Title: Tubulin-specific chaperone D (TBCD) in Bos taurus

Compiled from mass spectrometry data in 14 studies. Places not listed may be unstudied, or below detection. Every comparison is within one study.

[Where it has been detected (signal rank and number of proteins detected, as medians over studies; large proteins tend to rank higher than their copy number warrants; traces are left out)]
• oocytes [no. 130 of 840 (1 study)]
• arcuate nucleus [no. 430 of 4300 (1 study)]
• embryo [no. 340 of 1700 (1 study)]
• kidney [no. 1000 of 5200 (1 study)]
• 8-12 cell embryo [no. 620 of 1600 (1 study)]
• granulosa cells [no. 1200 of 4100 (1 study)]
• MDBK cells [no. 1100 of 3100 (1 study)]
• MDBK cells (Bos taurus with Caprine alphaherpesvirus 1) [no. 1100 of 3100 (1 study)]
• blastocyst [no. 930 of 2000 (1 study)]
• 4-6 cell embryo [no. 910 of 1600 (1 study)]
• anterior pituitary [no. 1700 of 3800 (1 study)]
• submandibular gland [no. 1600 of 3100 (1 study)]
• cumulus cells [no. 1300 of 2100 (1 study)]
• testis [no. 2200 of 4400 (1 study)]
• rumen epithelium [no. 2000 of 3000 (1 study)]
• myoblasts [no. 2800 of 4800 (1 study)]

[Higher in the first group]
• heat inactivation after EV depletion vs heat inactivation before EV depletion — small extracellular vesicles isolated by ultracentrifugation from foetal bovine serum — 2.2x (n=3)